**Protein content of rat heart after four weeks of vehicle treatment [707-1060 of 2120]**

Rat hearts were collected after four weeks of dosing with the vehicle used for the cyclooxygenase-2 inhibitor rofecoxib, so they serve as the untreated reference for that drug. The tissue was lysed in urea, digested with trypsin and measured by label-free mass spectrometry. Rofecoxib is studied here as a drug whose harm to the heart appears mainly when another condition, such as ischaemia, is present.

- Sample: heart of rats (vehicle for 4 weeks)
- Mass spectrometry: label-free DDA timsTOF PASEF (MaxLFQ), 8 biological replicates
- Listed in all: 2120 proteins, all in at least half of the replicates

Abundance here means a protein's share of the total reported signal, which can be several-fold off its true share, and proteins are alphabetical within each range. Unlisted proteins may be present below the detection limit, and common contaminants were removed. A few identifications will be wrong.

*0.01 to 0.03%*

- AABR07060610.1
- Aars1
- Abca8a
- Abhd11
- Ablim2
- Acadsb
- Aco1
- Acot7
- Acot9
- Acsf3
- Actr2
- Ada
- Afm
- Ahsa1
- Aimp1
- Ak3
- Akr1c15
- Aldh16a1
- Aldoc
- Anp32b
- Anxa1
- Anxa7
- Apeh
- Apoe
- Arcn1
- Arhgap1
- Armc1
- Arpc1b
- Arpc2
- Arpp19
- Atp1a2
- Atp2b1
- Atp6v1g1
- Bag6
- Blvra
- Bpnt1
- C8a
- C9
- Canx
- Cap1
- Cap2
- Capns1
- Caprin1
- Cast
- Cbx1
- Ccdc51
- Cct8
- Cd151
- Cdc37
- Cdc42
- Cdv3
- Celf1
- Chchd10
- Clasp1
- Clip1
- Cltb
- Clu
- Cluh
- Clybl
- Cmpk1
- Cndp2
- Cnpy2
- Cobll1
- Cops2
- Coq7
- Cox7b
- Cp
- Cpt1a
- Crym
- Cryz
- Csde1
- Cse1l
- Ctnna3
- Ctnnd1
- Ctsb
- Cwc15
- Cyfip1
- Czib
- Dctn1
- Ddah2
- Ddx3x
- Dnaja2
- Dnaja3
- Dnpep
- Dst
- Dusp3
- Dync1li1
- Dynlrb1
- Efhd2
- Eif2s1
- Eif3a
- Eif3i
- Eif3j
- Eif4g1
- Eloc
- Endog
- ENSRNOG00000068856
- Ephx2
- Epm2aip1
- Eprs
- Ero1a
- Ezr
- F2
- Fahd1
- Fahd2a
- Fam120a
- Fam185a
- Fbln5
- Fbxo6
- Fga
- Fgb
- Fgg
- Fkbp4
- Flot1
- Flot2
- Fn1
- Fn3k
- Foxred1
- Fscn1
- Fus
- Fxr1
- G3bp1
- Ganab
- Get3
- Glo1
- Glod4
- Gnai2
- Gnao1
- Gnas
- Golga3
- Gorasp2
- Gpc1
- Gpd2
- Gpx4
- Grsf1
- Gsk3b
- Gstp1
- H1-1
- Hars1
- Hccs
- Hdgf
- Hdlbp
- Hmgcl
- Hnrnpa1
- Hnrnpa3
- Hnrnpab
- Hnrnpd
- Hnrnpf
- Hnrnpu
- Hp1bp3
- Hrg
- Iars1
- Impa1
- Impdh2
- Ipo5
- Isca2
- Itga7
- Itih3
- Itih5
- Kank2
- Kpna1
- Kpna4
- Kpnb1
- Kyat3
- Lactb2
- Ldhd
- Limch1
- Lin7c
- Lmod2
- Lnpep
- LOC291863
- Lpp
- Lta4h
- Ltbp4
- Lypla2
- Lyrm7
- Macf1
- Map1b
- Map3k20
- Mapk14
- Mat2a
- Matr3
- Metap2
- Mfn1
- Mlycd
- Mpc1
- Mrpl13
- Mrpl58
- Mrps35
- Mtfr1l
- Mtm1
- Mtpn
- Mtx1
- Myh10
- Myh2
- Myo18a
- Myzap
- Naa10
- Nap1l1
- Nceh1
- Ncl
- Ndrg4
- Ndufc1
- Nfs1
- Nid2
- Nit2
- Nln
- Nolc1
- Nono
- Nploc4
- Nppa
- Nt5c2
- Nup153
- Nup155
- Oat
- Ociad1
- Ogn
- Ogt
- Ola1
- Osbp
- Pa2g4
- Pafah1b1
- Pafah1b2
- Pak2
- Palmd
- Parp1
- Parvb
- Pc
- Pcyt2
- Pdcd5
- Pdcd6ip
- Pdia4
- Pdlim7
- Pdpr
- Pea15
- Pex19
- Pfdn2
- Pfkl
- Pfkp
- Pgd
- Pgp
- Pitpna
- Plaa
- Plec
- Pln
- Pmpca
- Pnp
- Pnpt1
- Ppfibp2
- Ppib
- Ppid
- Ppif
- Ppm1f
- Ppp1r12a
- Ppp1r12c
- Ppp2r2a
- Ppp2r5e
- Ppp3r1
- Prep
- Prkra
- Psap
- Psma1
- Psmc1
- Psmc2
- Psmd1
- Psmd14
- Psmd3
- Psmd4
- Psmd6
- Psmd7
- Psme2
- Ptgr2
- Pycr3
- Pyroxd2
- Rab11fip5
- Rab2a
- Rab35
- Rab6a
- Rad23a
- Ran
- Rap1a
- Rcn1
- Rock1
- Rock2
- Rpl10
- Rpl26
- Rpl32
- Rpl7
- Rpl9
- Rps11
- Rps12
- Rps2
- Rps28
- Rps5
- Rps6
- Rps6ka3
- Rrbp1
- Sacm1l
- Samm50
- Sar1b
- Sars2
- Sco1
- Scrn3
- Sec31a
- Selenbp1
- Septin9
- Sh3bgrl3
- Sh3glb1
- Sirt3
- Skp1
- Slc12a7
- Slc30a9
- Smtn
- Snd1
- Sptb
- Srsf7
- St13
- Stat1
- Stat3
- Sumo2
- Suox
- Syce2
- Synm
- Tagln2
- Taldo1
- Tardbp
- Thnsl2
- Timm10b
- Tjp1
- Tkt
- Tmed1
- Tmlhe
- Tmsb10
- Tns1
- Tomm70
- Tpgs1
- Tpp2
- Ttc38
- Tubb2a
- Txn
- Ube2d2
- Ube2o
- Ubqln2
- Ugp2
- Usp4
- Utrn
- Vapa
- Vars1
- Vps26a
- Vps29
- Vwa8
- Washc2
- Xirp2
- Zyx